Title: pepd – Peptidase D, Xenopus tropicalis

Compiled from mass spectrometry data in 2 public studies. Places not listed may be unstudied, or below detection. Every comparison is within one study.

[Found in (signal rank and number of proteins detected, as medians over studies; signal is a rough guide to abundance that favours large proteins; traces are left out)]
- toe tip: no. 860 of 2300 (1 study)
- toe tip with claw: no. 1000 of 2100 (1 study)
- back skin: no. 1100 of 2100 (1 study)
- embryo: no. 1200 of 1900 (1 study)